**RALGAPA2 (Ral GTPase-activating protein subunit alpha-2), Homo sapiens [Q2PPJ7]**

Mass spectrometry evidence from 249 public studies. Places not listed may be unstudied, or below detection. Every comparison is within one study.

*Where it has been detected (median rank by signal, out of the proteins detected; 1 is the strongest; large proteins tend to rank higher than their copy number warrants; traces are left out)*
IMR-90 cells | no. 180 of 8100 (1 study)
lung airway cells | no. 120 of 1500 (1 study)
decidua | no. 170 of 1900 (1 study)
intestine | no. 610 of 2600 (1 study)
brain | no. 910 of 3900 (2 studies, 610 to 1200)
chorionic villi | no. 630 of 1500 (1 study)
umbilical vein endothelial cells | no. 1500 of 6500 (1 study)
fibroblastic foci | no. 1100 of 2700 (1 study)
honeycomb cyst airway | no. 1200 of 3500 (1 study)
iPSC-derived microglia | no. 1800 of 6700 (2 studies, 1700 to 1800)
placenta barrier model | no. 1800 of 7000 (1 study)
epithelium overlying fibroblastic foci | no. 1200 of 2500 (1 study)
Huh7 cells | no. 2500 of 9800 (3 studies, 2000 to 4700)
thoracic aorta | no. 2200 of 6800 (1 study)
colon | no. 1800 of 4400 (4 studies, 190 to 3600)
patient-derived tumoroids | no. 2300 of 6600 (1 study)
colorectal adenoma | no. 2000 of 5200 (2 studies, 1100 to 2900)
KBM-7 cells | no. 2400 of 7500 (1 study)
melanoma tumor | no. 1500 of 2700 (1 study)
low-density neutrophils | no. 1600 of 3100 (1 study)
platelets | no. 1800 of 3800 (2 studies, 1400 to 2200)
prostate tumor orthograft (Homo sapiens with Mus musculus) | no. 1600 of 3100 (1 study)
Huh7 cells (Homo sapiens with MERS coronavirus) | no. 2500 of 6900 (1 study)
VCaP cells | no. 2400 of 6300 (2 studies, 1300 to 3500)
organotypic epidermis | no. 2500 of 6700 (1 study)
MEG-01 cells | no. 2600 of 7300 (2 studies, 2000 to 3200)
colon organoids | no. 2300 of 5400 (2 studies, 1300 to 3200)
sputum | no. 1600 of 2600 (1 study)
pancreatic stroma | no. 2300 of 5300 (1 study)
sperm | no. 2200 of 5000 (3 studies, 1300 to 4100)
liver sinusoidal endothelial cells | no. 2600 of 6800 (1 study)
blood neutrophils | no. 2000 of 4000 (6 studies, 1400 to 2500)
cultured breast cell line | no. 2700 of 6900 (1 study)
urothelial tumoroids | no. 2000 of 3800 (1 study)
colon goblet cells | no. 2700 of 6800 (1 study)
ME-1 cells | no. 2500 of 5800 (1 study)
head and neck squamous cell carcinoma tumor | no. 3200 of 9200 (1 study)
SW620 cells | no. 3000 of 7900 (1 study)
lung tumor | no. 2400 of 5100 (2 studies, 280 to 4600)
RCC4 cells | no. 2700 of 6300 (1 study)
neutrophils | no. 1900 of 3100 (4 studies, 1800 to 2600)
KM12 cells | no. 2800 of 6700 (1 study)
AGS cells | no. 2800 of 6500 (2 studies, 2600 to 3000)
small airway | no. 1800 of 2600 (1 study)
NCI-H660 cells | no. 3400 of 9500 (1 study)
intestinal epithelial cell monolayers | no. 2600 of 5500 (1 study)
NB4 cells | no. 2700 of 6000 (1 study)
pancreas | no. 2400 of 4500 (3 studies, 1500 to 2800)
TT cells | no. 3200 of 8100 (1 study)
heart left ventricle | no. 2600 of 5500 (1 study)
TEX cells | no. 3000 of 6800 (1 study)
skin-derived mast cells | no. 2400 of 4100 (1 study)
exocrine pancreas parenchyma | no. 2900 of 5900 (1 study)
nasal epithelium ALI culture (Homo sapiens with Severe acute respiratory syndrome coronavirus 2) | no. 2500 of 4300 (1 study)
urothelial tumor cells | no. 2300 of 3700 (1 study)
nasal epithelium ALI culture | no. 2500 of 4300 (1 study)
HaCaT cells (Homo sapiens with Human alphaherpesvirus 1) | no. 2900 of 5800 (1 study)
COR-L24 cells | no. 3500 of 8500 (1 study)
OCI-AML3 cells | no. 2700 of 5200 (2 studies, 2500 to 3000)
PL-21 cells | no. 2900 of 5700 (1 study)
intestinal organoid monolayers (Homo sapiens with microbial community) | no. 3100 of 6300 (1 study)
kidney tubules | no. 2800 of 5000 (1 study)
esophagus | no. 3100 of 5900 (2 studies, 2900 to 3200)
Jurkat cells | no. 3400 of 7100 (2 studies, 3200 to 3600)
low-grade serous ovarian cancer cells | no. 2300 of 3400 (1 study)
D283 Med cells | no. 3900 of 9600 (1 study)
colorectal cancer organoids | no. 3200 of 6400 (1 study)
BT-474 cells | no. 3600 of 8000 (2 studies, 970 to 6300)
LS180 cells | no. 4300 of 11000 (1 study)
embryonic stem cells | no. 3900 of 9300 (2 studies, 3800 to 4100)
transplanted colon organoids | no. 2800 of 4700 (1 study)
SKM-1 cells | no. 3200 of 6000 (1 study)
kidney tubulointerstitium | no. 3400 of 6800 (1 study)
hepatocytes | no. 3000 of 5200 (2 studies, 2700 to 3200)
HEK293 cells | no. 3600 of 7700 (7 studies, 920 to 6200)
HT-1080 cells | no. 3800 of 8200 (1 study)
MDA-MB-468 cells | no. 4300 of 11000 (1 study)
urinary bladder | no. 2800 of 4600 (1 study)
enteroids | no. 3300 of 6300 (1 study)
pancreatic neuroendocrine neoplasm | no. 3500 of 7000 (1 study)
KM12C cells | no. 3500 of 6800 (1 study)
tumor | no. 3400 of 6200 (1 study)
A549 cells | no. 3900 of 8400 (2 studies, 3300 to 4600)
breast tumor | no. 3500 of 6700 (1 study)
retinal pigment epithelium | no. 3700 of 7100 (1 study)
EBC-1 cells | no. 3700 of 7100 (1 study)
HEK293 Flp-In cells | no. 4000 of 8400 (1 study)
kidney cortex | no. 3500 of 6200 (1 study)
glioma stem cells | no. 4100 of 8500 (2 studies, 3600 to 4500)
lung | no. 3800 of 7300 (4 studies, 870 to 5400)
AsPC-1 cells | no. 3600 of 6700 (1 study)
liver | no. 3200 of 5100 (5 studies, 1500 to 3700)
granulosa cells | no. 3200 of 5200 (2 studies, 2500 to 3900)
HepG2 cells | no. 3900 of 7800 (3 studies, 2300 to 5000)
kidney tubular epithelial cells | no. 4300 of 9200 (1 study)
HaCaT cells | no. 3800 of 7100 (2 studies, 2800 to 4700)
exocrine pancreas | no. 3400 of 5800 (2 studies, 3100 to 3700)
HepAD38 cells | no. 3000 of 4400 (1 study)
HUVEC | no. 4200 of 8500 (3 studies, 4100 to 6500)
PLB-985 cells | no. 3500 of 5900 (1 study)
endothelial colony forming cells | no. 4200 of 8300 (1 study)
dermal microvascular endothelial cells | no. 3800 of 6700 (2 studies, 3000 to 4600)
liver endothelial cells | no. 4200 of 8400 (1 study)
SUM159PT cells | no. 3700 of 6400 (1 study)
HL-60 cells | no. 3500 of 5700 (1 study)
BT-20 cells | no. 4200 of 8100 (1 study)
lung endothelial cells | no. 4300 of 8500 (1 study)
ovarian tumor | no. 4000 of 7300 (3 studies, 1100 to 5800)
Kasumi-1 cells | no. 3300 of 5000 (2 studies, 2900 to 3800)
HCCLM3 cells | no. 3600 of 5800 (1 study)
pleura | no. 3500 of 5500 (1 study)
Merkel cell carcinoma xenograft tumor (Homo sapiens with Mus musculus) | no. 4900 of 11000 (1 study)
JJN-3 cells | no. 4400 of 8400 (1 study)
2-cell embryo | no. 3700 of 6100 (1 study)
KM12L4a cells | no. 3600 of 5600 (1 study)
iPSC-derived cardiac cells | no. 4000 of 6800 (1 study)
Calu-3 cells (Homo sapiens with Severe acute respiratory syndrome coronavirus 2) | no. 4300 of 7500 (2 studies, 3900 to 4600)
BT-549 cells | no. 4200 of 7200 (2 studies, 3900 to 4400)
peripheral blood leukemia cells | no. 3700 of 5600 (1 study)
brain microvascular endothelial cells | no. 3600 of 5300 (1 study)
liver metastasis | no. 4100 of 7000 (1 study)
RC-K8 cells | no. 4400 of 7800 (1 study)
cardiac endothelial cells | no. 4500 of 8400 (1 study)
foreskin fibroblasts | no. 4700 of 9000 (1 study)
embryoid bodies | no. 4800 of 9500 (1 study)
pancreatic tumor | no. 4500 of 8200 (2 studies, 4300 to 4600)
Flp-In T-REx 293 cells | no. 4500 of 8300 (1 study)
HPAC cells | no. 3900 of 6100 (1 study)
prostate cancer organoids | no. 4200 of 7100 (1 study)
SNU-423 cells | no. 4000 of 6600 (1 study)
low-grade serous ovarian carcinoma cell lines | no. 3700 of 5500 (1 study)
breast | no. 4300 of 7300 (1 study)
vertebra | no. 3800 of 5700 (1 study)
blastocyst | no. 3800 of 5800 (1 study)
fibroblasts (Homo sapiens with Human betaherpesvirus 5) | no. 4200 of 6900 (1 study)
iPSC-derived neurons | no. 4600 of 8200 (2 studies, 4100 to 5100)
kidney endothelial cells | no. 4700 of 8500 (1 study)
metastatic pancreatic ductal adenocarcinoma tumor | no. 4300 of 7000 (1 study)
MCF7 cells | no. 4500 of 7600 (4 studies, 3800 to 4900)
Mono-Mac-6 cells | no. 4000 of 6000 (1 study)
induced neurons | no. 4800 of 8700 (2 studies, 4100 to 5600)
1321N1 cells | no. 5400 of 11000 (1 study)
T-REx-293 cells | no. 4900 of 8900 (1 study)
blood outgrowth endothelial cells | no. 4800 of 8300 (1 study)
SET-2 cells | no. 4000 of 5900 (1 study)
ML-2 cells | no. 4000 of 5800 (1 study)
THP-1 cells | no. 4100 of 6100 (3 studies, 4000 to 4400)
KM12SM cells | no. 4300 of 6700 (1 study)
mammary xenograft tumor (Homo sapiens with Mus musculus) | no. 4700 of 8100 (1 study)
ARPE-19 cells | no. 4800 of 8300 (1 study)
SW1463 cells | no. 4900 of 8600 (1 study)
Hep3B2.1-7 cells | no. 4300 of 6600 (1 study)
renal proximal tubular epithelial cells (Homo sapiens with BK polyomavirus) | no. 4600 of 7500 (1 study)
colorectal tumor | no. 4200 of 6100 (3 studies, 720 to 6500)
CD34+ hematopoietic stem/progenitor cells | no. 4500 of 7000 (1 study)
pancreatic islets | no. 4500 of 6900 (1 study)
induced pluripotent stem cells | no. 4800 of 8000 (5 studies, 4600 to 5600)
renal proximal tubular epithelial cells | no. 4700 of 7500 (1 study)
fibroblasts | no. 4400 of 6800 (1 study)
SH-SY5Y cells | no. 5100 of 9000 (6 studies, 4500 to 6600)
aortic endothelial cells | no. 5000 of 8600 (1 study)
jejunal enteroids | no. 4400 of 6700 (1 study)
iPSC-derived macrophages | no. 4600 of 7200 (2 studies, 3600 to 5600)
GP2d cells | no. 4500 of 6700 (1 study)
skin organoid epidermis | no. 4600 of 7100 (1 study)
MOLM-13 cells | no. 4800 of 7600 (2 studies, 3800 to 5800)
kidney | no. 4400 of 6400 (1 study)
MV4-11 cells | no. 5000 of 8100 (2 studies, 4200 to 5700)
THP-1 macrophages (Homo sapiens with Vaccinia virus) | no. 4700 of 7200 (1 study)
mesenchymal stem cells | no. 4600 of 6800 (1 study)
HT-29 cells | no. 5400 of 9100 (3 studies, 3800 to 5700)
brain endothelial cells | no. 5200 of 8500 (1 study)
RKO cells | no. 4800 of 7400 (1 study)
DAOY cells | no. 4800 of 7000 (1 study)
iPSC-derived endothelial cells | no. 4700 of 6700 (1 study)
LM2 cells | no. 4900 of 7400 (1 study)
PSN1 cells | no. 5400 of 8900 (1 study)
leukemic stem/progenitor cells | no. 5100 of 7800 (1 study)
microglia | no. 5000 of 7200 (1 study)
PC-3 cells | no. 5300 of 8300 (2 studies, 5200 to 5400)
KCNR cells | no. 5500 of 8700 (1 study)
THP-1 macrophages | no. 5000 of 7100 (1 study)
urothelial cells (Homo sapiens with BK polyomavirus) | no. 5100 of 7500 (1 study)
medulloblastoma | no. 5300 of 8200 (1 study)
mobilized peripheral blood CD34+ cells | no. 5400 of 8300 (1 study)
iPSC-derived neural cells | no. 5400 of 8300 (1 study)
urothelial cells | no. 5100 of 7500 (1 study)
medulloblastoma tumor | no. 5400 of 8300 (1 study)
GAMG cells | no. 5100 of 7400 (1 study)
iPSC-derived neuronal cells | no. 5200 of 7600 (1 study)
MEL202 R625G-DEG cells | no. 5300 of 7900 (1 study)
lentoid bodies | no. 5600 of 8700 (1 study)
HFFF-TERT fibroblasts (Homo sapiens with Human betaherpesvirus 5) | no. 5300 of 7800 (1 study)
HCT116 cells | no. 5900 of 9600 (2 studies, 5200 to 6600)
LP-1 cells | no. 5500 of 8100 (1 study)
LNCaP cells | no. 5800 of 8800 (1 study)
iPSC-derived dopaminergic neurons | no. 5800 of 8800 (1 study)
MDA-MB-231 cells | no. 6100 of 9500 (2 studies, 5800 to 6300)
MAST109 cells | no. 6100 of 8700 (1 study)
SK-MEL-28 cells | no. 7000 of 11000 (1 study)
iPSC-derived cardiomyocytes | no. 7100 of 11000 (1 study)

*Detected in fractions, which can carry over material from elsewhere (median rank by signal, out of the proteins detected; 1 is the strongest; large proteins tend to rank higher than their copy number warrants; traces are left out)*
RT4 cells, amyloid fraction | no. 160 of 1300 (1 study)

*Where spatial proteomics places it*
cytosol | NCI-H1568 cells, NCI-H2009 cells, NCI-H727 cells
cytosol, including cytoskeleton | HCC827 cells, U251 cells

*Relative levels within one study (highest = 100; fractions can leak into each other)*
thyroid cancer cells 100, stomach cancer cell lines 90, prostate cancer cell lines 77, pancreas cancer cell lines 69, down to autonomic ganglia cancer cell lines 18
HCC70 cells 100, MCF7 cells 70, HCC1569 cells 60, SK-BR-3 cells 53, down to BT-549 cells 32
HCC1419 cells 100, SUM149PT cells 89, MCF7 cells 67, HCC1143 cells 51, down to HCC38 cells 38
liver sinusoidal endothelial cells 100, Kupffer cells 94, hepatocytes 79, hepatic stellate cells 8
ME-1 cells 100, NB4 cells 82, PL-21 cells 72, OCI-AML3 cells 71, down to OCI-AML5 cells 7
TALL-104 cells 100, BE-13 cells 76, TMD5 cells 68, COG-LL-332h cells 57, down to TANOUE cells 21
TT cells 100, COR-L24 cells 93, KYSE-270 cells 2

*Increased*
human Calu-3 cells | SARS-CoV-2 infection (24 h) vs mock | 1.5× (n=3)
10-week cortical organoids differentiated from human induced pluripotent stem cells vs human induced pluripotent stem cells (UCLiOO017-A-1 line) | cortical organoids (IDMA medium) vs undifferentiated iPSCs | quantified only in IDMA organoid (n=3)
10-week cortical organoids differentiated from human induced pluripotent stem cells vs human induced pluripotent stem cells (UCLiOO017-A-1 line) | cortical organoids (BrainPhys medium) vs undifferentiated iPSCs | quantified only in BrainPhys organoid (n=3)
human neural stem cells differentiated in culture for 14 days vs human neural stem cells in culture | 14 days of differentiation (PBS) vs undifferentiated | 1.8× (n=3)
patient-derived GNS166 glioma stem cells cultured as adherent neural stem cell cultures | 5 µM FRB44 vs untreated | 1.7× (n=4)
patient-derived GNS166 glioma stem cells cultured as adherent neural stem cell cultures | 5 µM FRB56 vs untreated | 1.8× (n=4)
human HEK293T cells | chronic heat stress 39 °C for 4 days vs 37 °C, Hsp90β knockout | 2× (n=3)
hepatic progenitor cells (day 9 of differentiation) derived from human embryonic stem cells | HNF4A DNA-binding domain deletion vs wild type, at day 9 | 1.8× (n=4)
induced hepatocytes differentiated from human iPSCs in culture vs human induced pluripotent stem cells | induced hepatocytes vs iPSCs, both control | 2.3× (n=5)
H9 human embryonic stem cells differentiating into induced neurons by NGN2 induction | day 6 vs day 0 of neuronal differentiation | 1.5× (n=2)
H9 human embryonic stem cells differentiating into induced neurons by NGN2 induction | day 12 vs day 0 of neuronal differentiation | 1.8× (n=2)
human iPSC-derived cells carrying doxycycline-inducible NGN2, cultured feeder-free | day 7 of neuronal induction vs undifferentiated iPSCs | 1.7× (n=3)
human iPSC-derived cells carrying doxycycline-inducible NGN2, cultured feeder-free | day 14 of neuronal induction vs undifferentiated iPSCs | 1.7× (n=3)
human induced pluripotent stem cells 201B7 vs human dermal fibroblasts HDF1388 in culture | iPSC 201B7 vs parental dermal fibroblasts | quantified only in iPSC (n=3)
human KOLF2.1J iPSCs differentiated into neurons in culture | day 7 of neuronal differentiation vs undifferentiated iPSCs | 1.7× (n=5)
human KOLF2.1J iPSCs differentiated into neurons in culture | day 10 of neuronal differentiation vs undifferentiated iPSCs | 2.1× (n=5)
human KOLF2.1J iPSCs differentiated into neurons in culture | day 14 of neuronal differentiation vs undifferentiated iPSCs | 1.5× (n=5)
human KOLF2.1J iPSCs differentiated into neurons in culture | day 21 of neuronal differentiation vs undifferentiated iPSCs | 3.7× (n=5)
human KOLF2.1J iPSCs differentiated into neurons in culture | day 28 of neuronal differentiation vs undifferentiated iPSCs | 2.7× (n=5)
human Ff-I01 iPSCs differentiated into hepatocyte-like cells in 2D culture | day 21 of differentiation vs day 0 iPSCs | 2× (n=3)
human JMSU1 bladder cancer cells | erdafitinib-resistant vs parental | 1.6× (n=3)
adjacent non-tumour kidney tissue from patients with chromophobe renal cell carcinoma | chromophobe renal cell carcinoma tumour vs adjacent healthy kidney tissue | quantified only in chRCC tumour (n=10)
liver tissue from patients with hepatocellular carcinoma | hepatocellular carcinoma tumor vs adjacent non-tumor tissue | 2.1× (n=124)
human LNCaP prostate cancer cells vs human RWPE-1 benign prostate epithelial cells | LNCaP prostate cancer cells vs benign RWPE-1 cells, both in MEM | 2× (n=3)
human LUHMES cells differentiated towards neurons in culture | day 15 of differentiation vs day 0, wild type | 4× (n=3)
human PANC-1 pancreatic cancer cells | RMC-7977 (168 h) vs DMSO | 1.6× (n=3)
human PC3 prostate cancer cells vs human RWPE-1 benign prostate epithelial cells | PC3 prostate cancer cells vs benign RWPE-1 cells, both in MEM | 2.1× (n=3)
human RC-K8 lymphoma cell clones | ZNF217 knockout vs wild type | 1.5× (n=4)
human SH-SY5Y neuroblastoma cells | differentiation for 10 days vs undifferentiated, wild type | 1.7× (n=3)

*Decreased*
extracellular vesicles isolated from human amniotic fluid | term vs second trimester gestation | 2.6× (n=6)
human Calu-3 lung adenocarcinoma cells | alpha variant SARS-CoV-2 (7 days) vs not infected | 1.4× (n=3)
human HCT-116 colon cancer cells | CB039 (24 h) vs DMSO | 2.6× (n=4)
human HCT-116 colon cancer cells | CB093 (24 h) vs DMSO | 2.3× (n=4)
human HEK293 cells | COX6B1 knockout vs wild type | quantified only in Wild type (n=3)
human HEK293T cells | DMAC1 knockout vs wild type | 2.5× (n=3)
human HEK293T cells | NDUFS2 knockout vs wild type | 1.6× (n=3)
human HEK293T cells | MARCHF6 knockout vs non-targeting control | 1.3× (n=3)
human Ff-I01 iPSCs differentiated into hepatocyte-like cells in 2D culture | day 7 of differentiation vs day 0 iPSCs | 1.5× (n=3)
lung tissue of non-small cell lung cancer patients | lung tumor vs normal tumor-adjacent tissue | 1.6× (n=25)
IL-2 expanded human MAIT cells isolated from blood and cultured | stimulation (anti-CD3/CD28, IL-12, IL-18, 18 h) vs IL-2 only | 1.5× (n=4)
human OMM2.5 uveal melanoma cells expressing Cas9 with a doxycycline-inducible CDS2 sgRNA | doxycycline-induced CDS2 knockout vs DMSO vehicle | 1.4× (n=3)
human PSN1 pancreatic cancer cells | JNJ-64619178 plus indisulam (96 h) vs DMSO | 1.7× (n=8)
in vitro differentiated human SGBS adipocytes | 10 µM TBBPA vs DMSO (8 days) | 2.5× (n=4)
in vitro differentiated human SGBS adipocytes | 10 µM TCBPA vs DMSO (8 days) | 2× (n=4)
tissue-engineered human veins | reconditioning with whole blood vs decellularized | 1.6× (n=15)

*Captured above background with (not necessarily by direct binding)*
streptavidin pull-downs from human 16HBE bronchial epithelial cells | CAR-BirA BioID vs control construct | quantified only in CAR-BirA (n=4)
streptavidin pull-downs from human HEK293T cells | miniTurbo-CSNK1G1 (30 min biotin) vs miniTurbo-V5 alone (60 min biotin) | quantified only in CK1γ1 bait (n=3)
streptavidin pull-downs from human HEK293T cells | miniTurbo-CSNK1G3 (30 min biotin) vs miniTurbo-V5 alone (60 min biotin) | quantified only in CK1γ3 bait (n=3)

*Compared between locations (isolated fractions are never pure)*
washed milk fat globules from human breast milk | milk fat globule membrane fraction vs intact milk fat globules | 5.1× higher (n=12)
Homo sapiens CD4+ T cells | nucleus vs cytosol, resting cells | 2.4× lower (n=3)
Homo sapiens CD4+ T cells | membrane/organelle fraction vs cytosol, resting cells | 1.8× lower (n=3)
laser-capture microdissected formalin-fixed lung tissue from humans | epithelium overlying fibroblastic foci vs IPF alveoli | 4.2× lower (n=11)
laser-capture microdissected formalin-fixed lung tissue from humans | fibroblastic foci vs IPF alveoli | 2.7× lower (n=12)
Homo sapiens | foreskin fibroblasts vs H9 embryonic stem cells | 1.4× lower (n=3)
Homo sapiens | foreskin fibroblasts vs HS980 embryonic stem cells | 1.4× lower (n=3)
Homo sapiens | hepatic stellate cells vs hepatocytes | 9.6× lower (n=3)
Homo sapiens | HT-29 cells vs iPSCs | 2.1× higher (n=3)
human neural stem cells | nucleus vs whole cell input | 1.6× higher (n=4)
Homo sapiens | visceral vs subcutaneous adipose tissue | 4.1× lower (n=32)

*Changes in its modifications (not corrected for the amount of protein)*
S1367 phosphorylation (Q2PPJ7): human SU-DHL-4 cells | additional 10% serum (10 min) vs untreated | 3.1× lower (n=4)
S373 phosphorylation (Q2PPJ7): human HaCaT cells | 10% serum (10 min) vs untreated | 1.7× higher (n=4)
S373 phosphorylation (Q2PPJ7): human iPSC-derived alveolar epithelial type 2 cells carrying doxycycline-inducible KRAS G12D | doxycycline-induced KRAS G12D vs vehicle | 1.4× lower (n=4)
S373 phosphorylation (Q2PPJ7): differentiated human SGBS adipocytes at day 12 | 2 µM rosiglitazone vs solvent control | 6.9× higher (n=4)
S373 phosphorylation (Q2PPJ7): differentiated human SGBS adipocytes at day 12 vs human SGBS preadipocytes | differentiated adipocytes (solvent) vs preadipocytes | 3× lower (n=4)
S376 phosphorylation (Q2PPJ7): human iPSC-derived alveolar epithelial type 2 cells carrying doxycycline-inducible KRAS G12D | doxycycline-induced KRAS G12D vs vehicle | 1.7× lower (n=4)
S486 phosphorylation (Q2PPJ7): human coronary artery endothelial cells in culture | VEGFA (15 min) vs untreated | 3.9× higher (n=4)
S696 phosphorylation (Q2PPJ7): human HaCaT cells | 10% serum (10 min) vs untreated | 2.1× higher (n=4)
S696 phosphorylation (Q2PPJ7): human MIA PaCa-2 cells | 10% serum (10 min) vs untreated | 1.7× higher (n=4)
S820 phosphorylation (Q2PPJ7): human BT-474 cells | 10% serum (10 min) vs untreated | 1.6× lower (n=4)
S820 phosphorylation (Q2PPJ7): human hepatocellular carcinoma cells, phosphopeptide-enriched | glucagon vs vehicle | 2.2× higher (n=4)
S820 phosphorylation (Q2PPJ7): human OVCAR5 ovarian cancer cells | cisplatin for 24 h vs untreated, V5-CT45 cells | 5.7× higher (n=4)
S820 phosphorylation (Q2PPJ7): differentiated human SGBS adipocytes at day 12 | 2 µM rosiglitazone vs solvent control | 5.2× higher (n=4)
S820 phosphorylation (Q2PPJ7): human skin-derived mast cells cultured from skin | SCF (8 min) vs untreated | quantified only in SCF 8 min (n=3)
S820 and/or S821 phosphorylation (Q2PPJ7): human SW-480 colorectal adenocarcinoma cells | LB-100 (4 µM, 12 h) vs untreated | 2.1× higher (n=4)
S821 phosphorylation (Q2PPJ7): human NCI-H358 lung cancer cells | MRTX1257 (24 h) vs DMSO | 1.5× higher (n=4)
S821 phosphorylation (Q2PPJ7): human NCI-H358 lung cancer cells | MRTX1257 (72 h) vs DMSO | 1.7× higher (n=4)
S821 phosphorylation (Q2PPJ7): differentiated human SGBS adipocytes at day 12 | 2 µM rosiglitazone vs solvent control | 8.1× higher (n=4)
S821 phosphorylation (Q2PPJ7): human pluripotent stem cells differentiating into cerebral organoids | 4 days vs 0 min of differentiation | 1.5× higher (n=4)
S821 phosphorylation (Q2PPJ7): human pluripotent stem cells differentiating into cerebral organoids | 8 days vs 0 min of differentiation | 1.5× higher (n=4)
S821 phosphorylation (Q2PPJ7): human SW837 colorectal cancer cells | MRTX1257 (72 h) vs DMSO | 1.5× higher (n=4)
S821 phosphorylation (Q2PPJ7): human U251 glioblastoma cells | 10 µM L41 (72 h) vs untreated | 2× lower (n=4)
S981 phosphorylation (Q2PPJ7): human cardiac myocytes (HCM) in culture | 10% serum (10 min) vs untreated | 39× lower (n=4)
T715 phosphorylation (Q2PPJ7): human cardiac myocytes (HCM) in culture | 10% serum (10 min) vs untreated | 2.8× higher (n=4)
T715 phosphorylation (Q2PPJ7): human HaCaT cells | 10% serum (10 min) vs untreated | 17× higher (n=4)
T715 phosphorylation (Q2PPJ7): human ML-1 cells | 10% serum (10 min) vs untreated | 5.8× higher (n=4)
T715 phosphorylation (Q2PPJ7): human pluripotent stem cells differentiating into cerebral organoids | 4 days vs 0 min of differentiation | 3× higher (n=4)
T715 phosphorylation (Q2PPJ7): human pluripotent stem cells differentiating into cerebral organoids | 8 days vs 0 min of differentiation | 5.5× higher (n=4)